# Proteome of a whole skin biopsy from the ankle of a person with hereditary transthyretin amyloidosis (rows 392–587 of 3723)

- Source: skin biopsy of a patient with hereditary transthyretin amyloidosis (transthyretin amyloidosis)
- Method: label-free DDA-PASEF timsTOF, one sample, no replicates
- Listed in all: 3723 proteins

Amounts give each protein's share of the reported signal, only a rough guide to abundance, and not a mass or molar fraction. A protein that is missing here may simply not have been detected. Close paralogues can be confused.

- PRKACA; 0.029%
- RAB1B; 0.029%
- TUBB2A; 0.029%
- KPNB1; 0.029%
- KRT17; 0.028%
- PGD; 0.028%
- NPEPPS; 0.028%
- CTNND1; 0.028%
- TCP1; 0.028%
- HMGB1; 0.028%
- GANAB; 0.028%
- LAMA5; 0.028%
- HNRNPD; 0.028%
- SERPINA12; 0.028%
- SH3BGRL; 0.028%
- UQCRC2; 0.028%
- AKR1A1; 0.028%
- COL4A2; 0.028%
- CCT6A; 0.027%
- CCT4; 0.027%
- DDX39B; 0.027%
- HSPA2; 0.027%
- UTRN; 0.027%
- ARF4; 0.027%
- TUBB4A; 0.027%
- RPL7; 0.027%
- EPRS1; 0.027%
- COL15A1; 0.027%
- ASS1; 0.027%
- UQCRC1; 0.026%
- DDAH2; 0.026%
- CDH13; 0.026%
- GNB2; 0.026%
- VCAN; 0.026%
- NID2; 0.026%
- RPS3; 0.026%
- CDH1; 0.026%
- MVP; 0.026%
- RPL3; 0.026%
- SEPTIN7; 0.026%
- LMNB1; 0.026%
- RPL12; 0.025%
- CSTB; 0.025%
- IVL; 0.025%
- GPNMB; 0.025%
- ACADVL; 0.025%
- TPM3; 0.025%
- MCAM; 0.025%
- SND1; 0.025%
- CD44; 0.025%
- ARHGAP1; 0.025%
- ATIC; 0.025%
- TMSB4X; 0.025%
- PCOLCE; 0.025%
- KRT23; 0.025%
- ALDH3A1; 0.025%
- STIP1; 0.024%
- CCN5; 0.024%
- PHB2; 0.024%
- HSPB6; 0.024%
- AEBP1; 0.024%
- ALDOC; 0.024%
- KRT80; 0.024%
- KRTDAP; 0.024%
- ARPC2; 0.024%
- RPL7A; 0.024%
- EMILIN1; 0.024%
- PDIA6; 0.024%
- EEF1B2; 0.024%
- DDX1; 0.024%
- AP2B1; 0.024%
- NDUFS1; 0.024%
- KLK7; 0.024%
- RPS7; 0.024%
- ILF3; 0.024%
- DHX9; 0.023%
- S100A14; 0.023%
- NIBAN2; 0.023%
- COPA; 0.023%
- RPL9; 0.023%
- FLNC; 0.023%
- LMNB2; 0.023%
- DCTN1; 0.023%
- CIRBP; 0.023%
- RPL10A; 0.023%
- HNRNPF; 0.023%
- GSTM3; 0.023%
- GLO1; 0.022%
- ATP6V1B2; 0.022%
- SERPING1; 0.022%
- ATP5PD; 0.022%
- PRKCSH; 0.022%
- CCT8; 0.022%
- CCT5; 0.022%
- HNRNPH1; 0.022%
- CALD1; 0.022%
- TLN2; 0.022%
- MYLK; 0.022%
- LRPPRC; 0.022%
- RPN1; 0.022%
- RPS5; 0.022%
- PFKL; 0.022%
- VPS35; 0.022%
- CTNNB1; 0.022%
- FTH1; 0.022%
- ATP2B4; 0.021%
- RPS18; 0.021%
- RPN2; 0.021%
- PSMD1; 0.021%
- SERPINF2; 0.021%
- LARS1; 0.021%
- CTSV; 0.021%
- DLST; 0.021%
- RAN; 0.021%
- ATL3; 0.021%
- HNRNPR; 0.021%
- CCT7; 0.021%
- DCTN2; 0.021%
- RSU1; 0.021%
- ITGA6; 0.021%
- COL17A1; 0.02%
- EIF3A; 0.02%
- HSPA9; 0.02%
- DDX3X; 0.02%
- COMT; 0.02%
- RAB14; 0.02%
- CD9; 0.02%
- TSPO; 0.02%
- RPS2; 0.02%
- HTRA1; 0.02%
- MAP1B; 0.02%
- GSDMA; 0.02%
- PABPC1; 0.02%
- HNRNPA3; 0.02%
- ARPC4; 0.02%
- TRIM28; 0.02%
- FBLN5; 0.02%
- TINAGL1; 0.02%
- KCTD12; 0.02%
- NONO; 0.02%
- HEXB; 0.02%
- PRDX3; 0.02%
- S100A16; 0.02%
- ATP5PO; 0.02%
- LAP3; 0.02%
- RNASE7; 0.02%
- RARS1; 0.02%
- SLC25A5; 0.019%
- ALAD; 0.019%
- RPS17; 0.019%
- CKAP4; 0.019%
- CS; 0.019%
- MFAP5; 0.019%
- ILF2; 0.019%
- IGKV1D-33; 0.019%
- ACAA2; 0.019%
- SERPINB6; 0.019%
- ADK; 0.019%
- UBE2L3; 0.019%
- SARS1; 0.019%
- TPPP3; 0.019%
- SAMHD1; 0.019%
- CYB5R1; 0.019%
- TALDO1; 0.019%
- RPL6; 0.019%
- IGHV3OR16-9; 0.019%
- PSMA2; 0.019%
- PSMA4; 0.019%
- NARS1; 0.019%
- C5; 0.019%
- HK1; 0.019%
- PDLIM1; 0.019%
- FH; 0.019%
- ANXA7; 0.019%
- PACSIN3; 0.019%
- PSMA7; 0.018%
- NNT; 0.018%
- PDIA4; 0.018%
- SERPINB1; 0.018%
- RSL1D1; 0.018%
- SDHA; 0.018%
- ACTR1A; 0.018%
- HINT1; 0.018%
- PSMC2; 0.018%
- SERPINF1; 0.018%
- COPB1; 0.018%
- LRRC47; 0.018%
- RPL30; 0.018%
- KIF5B; 0.018%
- CAPZA2; 0.018%
- PCYOX1; 0.018%
- CAPNS1; 0.018%
- SERPINB12; 0.018%
- ATP6V1A; 0.018%
- RAD23B; 0.018%
- ETFA; 0.018%